**Ileocecal junction proteome of juvenile female rhesus macaques [1-481 of 5292]**

Tissue from the ileocecal junction, where the small intestine joins the cecum, was collected from juvenile female rhesus macaques about 3 years old. The full thickness of the gut wall was sampled. Proteins were quantified label-free by data-independent acquisition.

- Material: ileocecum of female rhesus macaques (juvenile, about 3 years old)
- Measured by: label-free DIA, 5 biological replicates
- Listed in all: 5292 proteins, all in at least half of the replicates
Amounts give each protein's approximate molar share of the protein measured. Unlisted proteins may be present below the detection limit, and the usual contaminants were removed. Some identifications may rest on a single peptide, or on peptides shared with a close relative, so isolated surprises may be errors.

| gene or accession | description | amount (%) |
| --- | --- | --- |
| A0A1D5Q7K7 |  | 9.3 |
| A0A1D5Q690 |  | 6.6 |
| ACTA2 | Actin, cytoplasmic 1 | 6 |
| HBB | Hemoglobin subunit epsilon 1 | 3.6 |
| EGK_15803 | Albumin | 3.4 |
| A0A1D5Q8M5 |  | 3.2 |
| A0A1D5R3S0 |  | 2.3 |
| COL1A2 | Collagen alpha-2(I) chain | 2.2 |
| H9Z595 |  | 2.1 |
| TPM1 | Tropomyosin 1 | 1.7 |
| TAGLN | Transgelin | 1.6 |
| H2BC10 | Histone H2B | 1.5 |
| F6QR30 |  | 1.5 |
| DES | Desmin | 1.3 |
| GLNC1 | Globin C1 | 1.3 |
| LOC700393 | Actin, cytoplasmic 1 | 1.1 |
| A0A1D5R944 |  | 1.1 |
| A0A1D5QCX5 |  | 1 |
| KRT8 | Keratin, type II cytoskeletal 8 | 0.98 |
| GAPDH | Glyceraldehyde-3-phosphate dehydrogenase | 0.93 |
| MYH11 | Myosin-11 | 0.87 |
| MYL6 | Myosin light polypeptide 6 | 0.84 |
| FLNA | Filamin-A isoform 1 | 0.7 |
| VIM | Vimentin | 0.63 |
| A0A1D5QSD3 |  | 0.6 |
| CNN1 | Calponin | 0.58 |
| TPM4 | Tropomyosin 4 | 0.5 |
| F7AP85 |  | 0.48 |
| EEF1A1 | Elongation factor 1-alpha | 0.45 |
| EGK_14544 | Histone H1d | 0.43 |
| DCN | Decorin | 0.36 |
| F6RL33 | Ig-like domain-containing protein | 0.36 |
| PFN1 | Profilin | 0.32 |
| A0A1D5RJR7 |  | 0.31 |
| A0A1D5QPZ4 |  | 0.31 |
| TPM2 | Tropomyosin 2 | 0.3 |
| OGN | Mimecan | 0.29 |
| A0A1D5QYU3 |  | 0.28 |
| LUM | Lumican | 0.28 |
| MYL9 | Myosin light chain 9 | 0.27 |
| EGK_13158 | Collagen alpha-1(VI) chain | 0.26 |
| AGR2 | Anterior gradient 2, protein disulphide isomerase family member | 0.26 |
| EGK_01542 | Heat shock 70 kDa protein 6 | 0.25 |
| A0A1D5QP80 |  | 0.24 |
| ACTN1 | Actinin alpha 1 | 0.24 |
| VCL | Vinculin | 0.22 |
| S100A6 | Protein S100 | 0.22 |
| PKM2 | Pyruvate kinase | 0.22 |
| A0A1D5R9W7 |  | 0.21 |
| TPI1 | Triosephosphate isomerase | 0.21 |
| F1D884 | Anti-quaternary epitope monoclonal antibody heavy chain | 0.21 |
| HSP90AB1 | Heat shock protein 90 alpha family class B member 1 | 0.21 |
| A0A1D5Q361 |  | 0.21 |
| EGK_19960 | Pyridine nucleotide-disulfide oxidoreductase domain-containing protein 2 | 0.2 |
| F7DKI0 | Ig-like domain-containing protein | 0.19 |
| EGK_05927 | Glutathione S-transferase | 0.19 |
| COL6A3 | Collagen alpha-3(VI) chain | 0.19 |
| EGK_03952 | Tropomyosin alpha-3 chain | 0.19 |
| TRIM4 | RING-type E3 ubiquitin transferase | 0.18 |
| ATP5F1A | ATP synthase subunit alpha | 0.18 |
| PRELP | Prolargin | 0.18 |
| ATP5F1B | ATP synthase subunit beta | 0.18 |
| EGK_11888 | Uncharacterized protein | 0.18 |
| HSPB1 | Heat shock protein beta-1 | 0.18 |
| F6SYJ3 |  | 0.17 |
| HSPA8 | Heat shock cognate 71 kDa protein | 0.17 |
| F1D893 | Anti-quaternary epitope monoclonal antibody light chain | 0.17 |
| SLC25A43 | Solute carrier family 25 member 43 | 0.17 |
| C10orf2 | Twinkle mtDNA helicase | 0.16 |
| KRT18 | Keratin 18 | 0.16 |
| A0A1D5R3A7 |  | 0.15 |
| EGK_14156 | Caldesmon | 0.15 |
| A0A1D5QVT4 |  | 0.15 |
| H9H2V9 | Ig-like domain-containing protein | 0.15 |
| A0A1D5Q9B4 |  | 0.15 |
| LGALS4 | Galectin | 0.15 |
| A0A1D5RC92 |  | 0.15 |
| LDHA | L-lactate dehydrogenase | 0.15 |
| H1-5 | H1.5 linker histone, cluster member | 0.15 |
| F6QQP0 | Ig-like domain-containing protein | 0.14 |
| A0A1D5QQZ2 |  | 0.14 |
| F7GIC0 | VWFD domain-containing protein | 0.14 |
| AHNAK | AHNAK nucleoprotein | 0.13 |
| A0A1D5QXJ9 |  | 0.13 |
| ALDH1A1 | aldehyde dehydrogenase (NAD(+)) | 0.13 |
| FABP1 | Fatty acid-binding protein, liver | 0.13 |
| PRDX1 | Peroxiredoxin-1 | 0.13 |
| ENO1 | phosphopyruvate hydratase | 0.13 |
| TRIM5/CypA_V1 fusion | Peptidyl-prolyl cis-trans isomerase A | 0.12 |
| SRI | Sorcin | 0.12 |
| IFITM10 | Cathepsin D | 0.12 |
| EGK_13215 | Trefoil factor 3 | 0.12 |
| F7HCD8 |  | 0.12 |
| AKR1B10 | Aldo-keto reductase family 1 member B10 | 0.12 |
| EGK_06583 | Hemoglobin epsilon chain | 0.12 |
| A0A1D5Q4D3 |  | 0.12 |
| EGK_02949 | Calponin-homology (CH) domain-containing protein | 0.12 |
| H2AC21 | Histone H2A | 0.12 |
| HNRNPK | Heterogeneous nuclear ribonucleoprotein K | 0.11 |
| F7B0T9 |  | 0.11 |
| CKB | Creatine kinase B-type | 0.11 |
| SERPINA1 | Alpha-1-antitrypsin | 0.11 |
| F7EZT6 |  | 0.11 |
| CFL1 | Cofilin 1 | 0.11 |
| EGK_07808 | IF rod domain-containing protein | 0.11 |
| MDH2 | Malate dehydrogenase | 0.1 |
| KRT19 | Keratin, type I cytoskeletal 19 | 0.1 |
| A0A1D5QAJ7 |  | 0.1 |
| FLNC | Filamin C | 0.1 |
| GSN | Gelsolin | 0.099 |
| ANXA6 | Annexin | 0.098 |
| EGK_13841 | Heterogeneous nuclear ribonucleoproteins A2/B1 | 0.096 |
| EGK_13377 | RRM domain-containing protein | 0.096 |
| CLCA2 | Calcium-activated chloride channel regulator 1 | 0.095 |
| F7HTW4 |  | 0.094 |
| EGK_05375 | Malate dehydrogenase | 0.093 |
| LOC100425937 | Tr-type G domain-containing protein | 0.093 |
| TXN | Thioredoxin | 0.092 |
| APOA1 | Apolipoprotein A-I | 0.091 |
| F6V6S9 |  | 0.091 |
| F7GB84 |  | 0.09 |
| ACAP1 | Arf-GAP with coiled-coil, ANK repeat and PH domain-containing protein | 0.087 |
| SOD1 | Superoxide dismutase [Cu-Zn] | 0.085 |
| SELENBP1 | Methanethiol oxidase | 0.085 |
| PRDX6 | Peroxiredoxin-6 | 0.085 |
| MT-CO2 | Cytochrome c oxidase subunit 2 | 0.08 |
| EEF2 | Elongation factor 2 | 0.08 |
| YWHAQ | 14-3-3 protein theta | 0.078 |
| CCT3 | T-complex protein 1 subunit gamma | 0.076 |
| A0A1D5QDB6 |  | 0.076 |
| SLC25A3 | Solute carrier family 25 member 3 | 0.073 |
| PDIA3 | Protein disulfide-isomerase | 0.073 |
| F7FMQ2 |  | 0.071 |
| PEBP1 | Phosphatidylethanolamine-binding protein 1 | 0.071 |
| TF | Serotransferrin | 0.069 |
| LOC714001 | Histone H2B | 0.068 |
| SFN | 14-3-3 protein sigma | 0.068 |
| ANXA5 | Annexin | 0.068 |
| HSPD1 | 60 kDa heat shock protein, mitochondrial | 0.067 |
| FABP5 | Fatty acid binding protein 5 | 0.065 |
| CAVIN1 | Caveolae associated protein 1 | 0.065 |
| EGK_00344 | Basement membrane-specific heparan sulfate proteoglycan core protein | 0.065 |
| SLMAP | Sarcolemmal membrane-associated protein | 0.064 |
| EGK_12648 | Zymogen granule membrane protein 16 | 0.063 |
| AKR1E2 | 1,5-anhydro-D-fructose reductase | 0.063 |
| F6VSW3 |  | 0.063 |
| COL4A2 | Collagen type IV alpha 2 chain | 0.063 |
| TGFBI | Transforming growth factor-beta-induced protein ig-h3 | 0.062 |
| H9H2N4 |  | 0.062 |
| CAV1 | Caveolin-1 | 0.061 |
| RPS3 | Small ribosomal subunit protein uS3 | 0.061 |
| LDHB | L-lactate dehydrogenase | 0.061 |
| EGK_21311 | Thymosin beta-4 | 0.06 |
| RDX | Radixin | 0.06 |
| Q9TS71 | CALRETICULIN=RUBELLA virus RNA binding protein | 0.058 |
| EGK_12206 | LIM zinc-binding domain-containing protein | 0.058 |
| POF1B | POF1B actin binding protein | 0.057 |
| H2AZ1 | Histone H2A | 0.057 |
| ATP1A2 | Sodium/potassium-transporting ATPase subunit alpha | 0.057 |
| SYNM | Synemin isoform A | 0.057 |
| ARHGEF11 | Rho guanine nucleotide exchange factor 11 | 0.056 |
| NME2 | Nucleoside diphosphate kinase | 0.056 |
| CS | Citrate synthase | 0.056 |
| ITGB1 | Integrin beta | 0.055 |
| A0A1D5QPJ7 |  | 0.055 |
| LOC106996346 | Small ribosomal subunit protein uS2 | 0.055 |
| UQCRC1 | Cytochrome b-c1 complex subunit 1, mitochondrial | 0.055 |
| F6USS1 |  | 0.054 |
| RAC1 | small monomeric GTPase | 0.054 |
| GSTM2 | Glutathione S-transferase | 0.054 |
| EGK_08760 | Amine oxidase | 0.053 |
| RAN | GTP-binding nuclear protein Ran | 0.052 |
| RTN4 | Reticulon | 0.052 |
| F7HQD3 |  | 0.051 |
| RPS27A | Ubiquitin-ribosomal protein eS31 fusion protein | 0.051 |
| TLN1 | Talin 1 | 0.051 |
| PRDX2 | Peroxiredoxin-2 | 0.05 |
| MYLK2 | Myosin light chain kinase 2, skeletal/cardiac muscle | 0.05 |
| HNRNPH2 | Heterogeneous nuclear ribonucleoprotein H2 | 0.05 |
| A0A1D5QFW0 |  | 0.05 |
| PCBP1 | Poly(rC)-binding protein 1 | 0.049 |
| B2M | Beta-2-microglobulin | 0.049 |
| H9ERY2 |  | 0.049 |
| CYCS | Cytochrome c | 0.048 |
| F7HUG3 |  | 0.048 |
| EGK_14307 | Protein disulfide-isomerase | 0.047 |
| ANKRD26 | Ankyrin repeat domain containing 26 | 0.046 |
| ALDH2 | aldehyde dehydrogenase (NAD(+)) | 0.046 |
| EGK_19750 | Prosaposin | 0.045 |
| F6XFK1 |  | 0.045 |
| F7D2Y0 |  | 0.045 |
| PGAM1 | Phosphoglycerate mutase | 0.045 |
| F6TVL9 |  | 0.044 |
| A0A1D5Q1G9 |  | 0.044 |
| EGK_02692 | Actin-depolymerizing factor | 0.044 |
| VDAC2 | Non-selective voltage-gated ion channel VDAC2 | 0.044 |
| HSPA5 | Endoplasmic reticulum chaperone BIP | 0.044 |
| FAU | FAU ubiquitin like and ribosomal protein S30 fusion | 0.044 |
| AHCY | Adenosylhomocysteinase | 0.044 |
| SYNRG | Synergin gamma | 0.044 |
| YWHAE | 14-3-3 protein epsilon | 0.044 |
| TRAP1 | Heat shock protein 75 kDa, mitochondrial | 0.043 |
| PPIB | Peptidyl-prolyl cis-trans isomerase | 0.043 |
| I2CYD2 |  | 0.043 |
| ATP1B1 | Sodium/potassium-transporting ATPase subunit beta | 0.043 |
| PGM5 | Phosphoglucomutase 5 | 0.043 |
| MSN | Moesin | 0.042 |
| PTCD3 | Small ribosomal subunit protein mS39 | 0.042 |
| HSPB6 | Heat shock protein beta-6 | 0.042 |
| PEPD | Xaa-Pro dipeptidase | 0.042 |
| EHD2 | EH domain containing 2 | 0.041 |
| TUBB2B | Tubulin beta chain | 0.041 |
| DPT | Dermatopontin | 0.041 |
| TKT | transketolase | 0.041 |
| COX5A | Cytochrome c oxidase subunit 5A, mitochondrial | 0.041 |
| P4HB | Protein disulfide-isomerase | 0.041 |
| DNAAF2 | Protein kintoun | 0.041 |
| ETFB | Electron transfer flavoprotein subunit beta | 0.041 |
| A0A1D5QBY1 |  | 0.04 |
| RAB1B | small monomeric GTPase | 0.04 |
| MYH9 | Myosin-9 | 0.04 |
| F7AK82 |  | 0.04 |
| HNRNPU | Heterogeneous nuclear ribonucleoprotein U | 0.04 |
| GSTM1 | Glutathione S-transferase | 0.04 |
| A0A1D5QCV8 |  | 0.039 |
| EGK_07584 | Transitional endoplasmic reticulum ATPase | 0.039 |
| MYL12A | Myosin light chain 12B | 0.039 |
| A0A1D5RK31 |  | 0.039 |
| PGK1 | Phosphoglycerate kinase | 0.039 |
| SORBS1 | Sorbin and SH3 domain containing 1 | 0.039 |
| LGALS3 | Galectin | 0.039 |
| PCBP2 | Poly(rC) binding protein 2 | 0.039 |
| EGK_04889 | Nucleolin | 0.038 |
| EGK_07387 | Tenascin | 0.038 |
| EGK_07630 | Activating signal cointegrator 1 complex subunit 3 | 0.038 |
| RAB33B | small monomeric GTPase | 0.038 |
| HSPA1B | Heat shock 70 kDa protein 1A/1B | 0.038 |
| GPNMB | Transmembrane glycoprotein NMB | 0.038 |
| A0A1D5QS47 |  | 0.037 |
| GPI | Glucose-6-phosphate isomerase | 0.037 |
| RAB6A | small monomeric GTPase | 0.037 |
| A0A1D5Q5N4 |  | 0.037 |
| F6SAK8 |  | 0.037 |
| DONSON | ATP synthase peripheral stalk subunit OSCP, mitochondrial | 0.037 |
| ANXA1 | Annexin | 0.037 |
| YWHAB | 14-3-3 protein beta/alpha | 0.036 |
| F7CVX1 |  | 0.036 |
| A0A1D5QQ23 |  | 0.036 |
| RPL12 | Large ribosomal subunit protein uL11 | 0.036 |
| ACO2 | Aconitate hydratase, mitochondrial | 0.035 |
| F6U045 |  | 0.035 |
| A0A1D5QFC8 |  | 0.035 |
| HNRNPD | Heterogeneous nuclear ribonucleoprotein D0 | 0.035 |
| EGK_14778 | Small ribosomal subunit protein uS13 | 0.035 |
| PLEC | Plectin | 0.035 |
| CALM3 | EF-hand calcium-binding domain-containing protein 11 | 0.034 |
| S100A10 | Protein S100-A10 | 0.034 |
| F1D888 | Anti-quaternary epitope monoclonal antibody light chain | 0.034 |
| EGK_18625 | Ig-like domain-containing protein | 0.034 |
| SQOR | Sulfide:quinone oxidoreductase, mitochondrial | 0.034 |
| PIGR | Polymeric immunoglobulin receptor | 0.034 |
| LMNB1 | Lamin B1 | 0.034 |
| A0A1D5R1N5 |  | 0.034 |
| RPL29 | 60S ribosomal protein L29 | 0.034 |
| RAP1B | small monomeric GTPase | 0.033 |
| EHD1 | EH domain-containing protein 1 | 0.033 |
| FN1 | Fibronectin | 0.033 |
| RPN1 | Dolichyl-diphosphooligosaccharide--protein glycosyltransferase subunit 1 | 0.033 |
| NASP | Nuclear autoantigenic sperm protein | 0.033 |
| TALDO1 | Transaldolase | 0.033 |
| A0A1D5RJF7 |  | 0.032 |
| EGK_00610 | Adenylyl cyclase-associated protein | 0.032 |
| NQO1 | NAD(P)H dehydrogenase [quinone] 1 | 0.032 |
| HADH | Hydroxyacyl-coenzyme A dehydrogenase, mitochondrial | 0.032 |
| RPS13 | Small ribosomal subunit protein uS15 | 0.032 |
| ASPN | Asporin | 0.032 |
| EGK_12957 | Peptidase S1 domain-containing protein | 0.032 |
| A0A1D5QW32 |  | 0.032 |
| LOC711061 | Alcohol dehydrogenase 1B (class I), beta polypeptide | 0.032 |
| F7FKY6 |  | 0.031 |
| MYLK | Myosin light chain kinase, smooth muscle | 0.031 |
| CLIC1 | Chloride intracellular channel protein | 0.031 |
| A0A1D5RD06 |  | 0.031 |
| PRDX3 | Thioredoxin-dependent peroxide reductase, mitochondrial | 0.031 |
| F6W4A3 |  | 0.031 |
| PALLD | Palladin | 0.031 |
| WDR1 | WD repeat-containing protein 1 | 0.031 |
| TNS1 | Tensin 1 | 0.03 |
| ACTN4 | Actinin alpha 4 | 0.03 |
| RPS16 | Small ribosomal subunit protein uS9 | 0.03 |
| FIBP | FGF1 intracellular binding protein | 0.03 |
| CSTB | Cystatin-B | 0.03 |
| ATP5PD | ATP synthase peripheral stalk subunit d | 0.03 |
| EGK_18628 | Ig-like domain-containing protein | 0.03 |
| CLTC | Clathrin heavy chain | 0.03 |
| TUFM | Elongation factor Tu | 0.029 |
| A0A1D5Q5I8 |  | 0.029 |
| A0A1D5R456 |  | 0.029 |
| EGK_10043 | small monomeric GTPase | 0.029 |
| A0A1D5QS65 |  | 0.029 |
| TGM2 | Protein-glutamine gamma-glutamyltransferase 2 | 0.029 |
| F6S4I0 |  | 0.029 |
| GCN1 | 60S acidic ribosomal protein P0 | 0.029 |
| RPL7A | 60S ribosomal protein L7a | 0.028 |
| A0A1D5QWN7 |  | 0.028 |
| F6QN95 |  | 0.028 |
| PRDX5 | Peroxiredoxin-5 | 0.028 |
| HSPCA | Heat shock 90kDa protein 1, alpha | 0.028 |
| ARPC4 | Actin-related protein 2/3 complex subunit 4 | 0.028 |
| LOC722929 | Tubulin beta chain | 0.028 |
| ZYX | Zyxin | 0.028 |
| POSTN | Periostin | 0.028 |
| F7FNK7 | 40S ribosomal protein S25 | 0.027 |
| ARHGAP31 | Rho GTPase activating protein 31 | 0.027 |
| EIF4A2 | RNA helicase | 0.027 |
| LOC114669858 | Creatine kinase U-type, mitochondrial | 0.027 |
| ARHGEF28 | Rho guanine nucleotide exchange factor 28 | 0.027 |
| A0A1D5RFA2 |  | 0.027 |
| CCT8 | T-complex protein 1 subunit theta | 0.027 |
| MACROH2A1 | MacroH2A.1 histone | 0.027 |
| A0A1D5QNS3 |  | 0.027 |
| A0A1D5QR26 |  | 0.027 |
| UBE2N | E2 ubiquitin-conjugating enzyme | 0.027 |
| A0A1D5QS02 |  | 0.027 |
| SLC6A5 | Transporter | 0.026 |
| ARHGDIB | Rho GDP dissociation inhibitor beta | 0.026 |
| EGK_05843 | Uncharacterized protein | 0.026 |
| TTC27 | Tetratricopeptide repeat protein 27 | 0.026 |
| GDI2 | Rab GDP dissociation inhibitor | 0.026 |
| F6WA43 | Uncharacterized protein | 0.026 |
| STOML3 | Stomatin like 3 | 0.026 |
| CDC42 | Cell division control protein 42 homolog | 0.026 |
| LOC706087 | 40S ribosomal protein S12 | 0.026 |
| PDHA1 | Pyruvate dehydrogenase E1 component subunit alpha | 0.026 |
| A0A1D5R4U5 |  | 0.026 |
| KAT6A | Histone acetyltransferase | 0.025 |
| SRSF1 | Serine/arginine-rich splicing factor 1 | 0.025 |
| CAT | Catalase | 0.025 |
| PTGES3 | Prostaglandin E synthase 3 | 0.025 |
| CROCC | Ciliary rootlet coiled-coil, rootletin | 0.025 |
| AKR1C1 | Aldo-keto reductase family 1 member C1 | 0.025 |
| F7D7L3 | Ig-like domain-containing protein | 0.025 |
| ALDH1L2 | 10-formyltetrahydrofolate dehydrogenase | 0.025 |
| I2CUW4 |  | 0.025 |
| LAP3 | Cytosol aminopeptidase | 0.025 |
| TES | Testin | 0.024 |
| RPL7 | Large ribosomal subunit protein uL30 | 0.024 |
| MAOA | Amine oxidase | 0.024 |
| LCP1 | Lymphocyte cytosolic protein 1 | 0.024 |
| ATP5F1C | ATP synthase subunit gamma | 0.024 |
| A0A1D5R8D1 |  | 0.024 |
| COTL1 | Coactosin-like protein | 0.024 |
| A0A1D5REY6 |  | 0.024 |
| F6ZCC4 |  | 0.024 |
| PPM1J | Protein phosphatase, Mg2+/Mn2+ dependent 1J | 0.024 |
| F6TLV2 |  | 0.024 |
| EGK_14499 | Adenylyl cyclase-associated protein | 0.024 |
| C14H11orf91 | CD59 glycoprotein | 0.024 |
| ELOA | Large ribosomal subunit protein uL5 | 0.024 |
| CFAP44 | Cilia- and flagella-associated protein 44 | 0.023 |
| APOA2 | Apolipoprotein A-II | 0.023 |
| A0A1D5R7T7 |  | 0.023 |
| A0A1D5R005 |  | 0.023 |
| ACAA2 | 3-ketoacyl-CoA thiolase, mitochondrial | 0.023 |
| FGB | Fibrinogen beta chain | 0.023 |
| ARF1 | ADP-ribosylation factor | 0.023 |
| A0A1D5QWZ3 |  | 0.023 |
| GNB2 | Guanine nucleotide-binding protein G(I)/G(S)/G(T) subunit beta-2 | 0.023 |
| TLN2 | Talin 2 | 0.023 |
| ATP1A1 | Sodium/potassium-transporting ATPase subunit alpha | 0.023 |
| F7G304 |  | 0.023 |
| SOD2 | Superoxide dismutase [Mn], mitochondrial | 0.023 |
| A0A1D5QRL3 |  | 0.023 |
| CAPZA2 | F-actin-capping protein subunit alpha | 0.023 |
| HNRNPA1 | Heterogeneous nuclear ribonucleoprotein A1 isoform b | 0.022 |
| CBR1 | Carbonyl reductase (NADPH) | 0.022 |
| A0A1D5Q901 |  | 0.022 |
| HADHA | Trifunctional enzyme subunit alpha, mitochondrial | 0.022 |
| ACTR3 | Actin-related protein 3 | 0.022 |
| I2CTI4 |  | 0.022 |
| THY1 | Thy-1 membrane glycoprotein | 0.022 |
| CAPG | Macrophage-capping protein | 0.022 |
| F7EU16 |  | 0.022 |
| CORO1A | Coronin | 0.022 |
| KRT20 | Keratin, type I cytoskeletal 20 | 0.022 |
| F7BSH9 |  | 0.022 |
| A0A1D5QT60 |  | 0.021 |
| CAVIN2 | Caveolae associated protein 2 | 0.021 |
| RPL14 | Large ribosomal subunit protein eL14 | 0.021 |
| DDOST | Dolichyl-diphosphooligosaccharide--protein glycosyltransferase 48 kDa subunit | 0.021 |
| CKMT1A | Creatine kinase U-type, mitochondrial | 0.021 |
| IDH2 | isocitrate dehydrogenase (NADP(+)) | 0.021 |
| HNRNPDL | Heterogeneous nuclear ribonucleoprotein D-like | 0.021 |
| RPL8 | Large ribosomal subunit protein uL2 | 0.021 |
| CFL2 | Cofilin-2 | 0.021 |
| COX6B1 | Cytochrome c oxidase subunit 6B1 | 0.021 |
| A0A1D5RDJ3 |  | 0.021 |
| A0A1D5QYM6 |  | 0.021 |
| TMPO | Thymopoietin | 0.021 |
| GOT2 | Aspartate aminotransferase | 0.021 |
| UGDH | UDP-glucose 6-dehydrogenase | 0.02 |
| AK2 | Adenylate kinase 2, mitochondrial | 0.02 |
| UGT1A1 | glucuronosyltransferase | 0.02 |
| FLNB | Filamin B | 0.02 |
| BLVRB | Flavin reductase (NADPH) | 0.02 |
| HSD17B10 | 3-hydroxyacyl-CoA dehydrogenase type-2 | 0.02 |
| MYL1 | Myosin light chain 1/3, skeletal muscle isoform | 0.02 |
| DDX17 | RNA helicase | 0.02 |
| F7FFN3 |  | 0.02 |
| SUCLG2 | Succinate--CoA ligase [GDP-forming] subunit beta, mitochondrial | 0.02 |
| ESD | S-formylglutathione hydrolase | 0.02 |
| EGK_17229 | Calnexin | 0.02 |
| LMNB2 | Lamin-B2 | 0.02 |
| HSPA2 | Heat shock-related 70 kDa protein 2 | 0.02 |
| LOC720791 | Ribonuclease inhibitor | 0.02 |
| EIF5A | Eukaryotic translation initiation factor 5A | 0.02 |
| EPCAM | Epithelial cell adhesion molecule | 0.02 |
| UQCRQ | Cytochrome b-c1 complex subunit 8 | 0.02 |
| A0A1D5Q5N1 |  | 0.02 |
| CAPZB | F-actin-capping protein subunit beta | 0.02 |
| GNAI2 | Guanine nucleotide-binding protein G(i) subunit alpha-2 | 0.02 |
| A0A1D5QJG8 |  | 0.02 |
| EMILIN1 | EMILIN-1 | 0.02 |
| DLST | Dihydrolipoyllysine-residue succinyltransferase component of 2-oxoglutarate dehydrogenase complex, mitochondrial | 0.02 |
| FUCA1 | Tissue alpha-L-fucosidase | 0.02 |
| A0A1D5QX99 |  | 0.02 |
| NDUFS1 | NADH-ubiquinone oxidoreductase 75 kDa subunit, mitochondrial | 0.019 |
| SNRPD2 | Small nuclear ribonucleoprotein Sm D2 | 0.019 |
| ANXA11 | Annexin | 0.019 |
| HRG | Histidine-rich glycoprotein | 0.019 |
| PGD | 6-phosphogluconate dehydrogenase, decarboxylating | 0.019 |
| FBLL1 | Fibrillarin like 1 | 0.019 |
| NID1 | Nidogen-1 | 0.019 |
| ERP29 | Endoplasmic reticulum resident protein 29 | 0.019 |
| RPL3 | 60S ribosomal protein L3 | 0.019 |
| UQCRC2 | Ubiquinol-cytochrome c reductase core protein II | 0.019 |
| ATP5E | ATP synthase F1 subunit epsilon | 0.019 |
| LOC705178 | Cytochrome b-c1 complex subunit Rieske, mitochondrial | 0.019 |
| ITGA1 | Integrin alpha-1 | 0.019 |
| MGST2 | Microsomal glutathione S-transferase 2 | 0.019 |
| YWHAG | 14-3-3 protein gamma | 0.019 |
| MYADM | Myeloid-associated differentiation marker | 0.019 |
| A0A1D5R289 |  | 0.019 |
| RAB7A | Ras-related protein Rab-7a | 0.019 |
| HMGCS2 | Hydroxymethylglutaryl-CoA synthase | 0.019 |
| C10orf116 | Adipose specific 2 | 0.019 |
| A0A1D5Q8Y9 |  | 0.019 |
| SPTBN1 | Spectrin beta chain | 0.019 |
| TXNDC5 | Thioredoxin domain-containing protein 5 | 0.018 |
| EGK_14800 | High mobility group protein HMG-I/HMG-Y | 0.018 |
| EGK_14818 | Ribosomal protein | 0.018 |
| PYCR3 | Elongation factor 1-delta | 0.018 |
| PYGM | Alpha-1,4 glucan phosphorylase | 0.018 |
| EGK_16177 | Fibrinogen gamma chain | 0.018 |
| VDAC3 | Non-selective voltage-gated ion channel VDAC3 | 0.018 |
| EGK_09214 | HMG box domain-containing protein | 0.018 |
| TIMM9 | Mitochondrial import inner membrane translocase subunit | 0.018 |
| F6VWI4 |  | 0.018 |
| MAOB | Amine oxidase | 0.018 |
| ACAT1 | Acetyl-CoA acetyltransferase, mitochondrial | 0.018 |
| CIITA | MHC class II transactivator | 0.018 |
| RPL23 | Large ribosomal subunit protein uL14 | 0.018 |
| ATP5I | ATP synthase F(0) complex subunit e, mitochondrial | 0.018 |
| GLUD1 | Glutamate dehydrogenase 1, mitochondrial | 0.018 |
| GSTO1 | Glutathione S-transferase omega | 0.018 |
| COX6C | Cytochrome c oxidase subunit 6C | 0.017 |
| F6YW79 |  | 0.017 |
| PRPH | Vimentin | 0.017 |
| ILK | Scaffold protein ILK | 0.017 |
| RPL38 | Large ribosomal subunit protein eL38 | 0.017 |
| H9Z620 |  | 0.017 |
| LASP1 | LIM and SH3 domain protein 1 | 0.017 |
| A0A1D5QIR6 |  | 0.017 |
| TGFB1I1 | Transforming growth factor beta-1-induced transcript 1 protein | 0.017 |
| MYH14 | Myosin heavy chain 14 | 0.017 |
| ANXA4 | Annexin | 0.017 |
| SORBS2 | Sorbin and SH3 domain containing 2 | 0.017 |
| SLC25A4 | ADP/ATP translocase | 0.017 |
| SUCLG1 | Succinate--CoA ligase [ADP/GDP-forming] subunit alpha, mitochondrial | 0.017 |
| A0A1D5QI23 | NmrA-like family domain-containing protein 1 | 0.017 |
| A0A1D5QA62 |  | 0.017 |

Smooth-muscle proteins (smooth-muscle actin, desmin, MYH11, calponin, transgelin, tropomyosins) and connective-tissue proteins (collagens, decorin, lumican, mimecan) are prominent, reflecting the muscular layers of the intestinal wall. Epithelial proteins such as keratin 8 and the goblet-cell protein AGR2 appear lower. Albumin and hemoglobin come from blood.